== SHC4 – SHC-transforming protein 4 in Homo sapiens ==

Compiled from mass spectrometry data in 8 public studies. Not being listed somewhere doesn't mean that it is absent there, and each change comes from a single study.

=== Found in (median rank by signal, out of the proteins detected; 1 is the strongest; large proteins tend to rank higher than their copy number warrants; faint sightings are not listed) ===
  hair shaft — #230 of 440 (1 study)
  mesenchymal stem cells — #3300 of 6800 (1 study)
  lymphoma cell lines — #5500 of 9100 (1 study)
  SK-MEL-28 cells — #6900 of 11000 (1 study)
  1321N1 cells — #7000 of 11000 (1 study)

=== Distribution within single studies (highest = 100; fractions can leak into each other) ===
  HCC1599 cells 100, HCC2157 cells 86, MDA-MB-231 cells 54, MDA-MB-468 cells 47, down to HCC1937 cells 37

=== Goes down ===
  CT5-3hTERT cancer-associated fibroblast spheroids | everolimus vs DMSO | 1.8-fold (n=3)
  human OMM2.5 uveal melanoma cells expressing Cas9 with a doxycycline-inducible CDS2 sgRNA | doxycycline-induced CDS2 knockout vs DMSO vehicle | 1.4-fold (n=3)

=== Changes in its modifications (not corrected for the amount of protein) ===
  S92 and/or T100 and/or S103 phosphorylation (Q6S5L8): human RPE-1 retinal pigment epithelial cells | DYRK1A(WT)-SFB overexpression vs parental | 1.8-fold higher (n=4)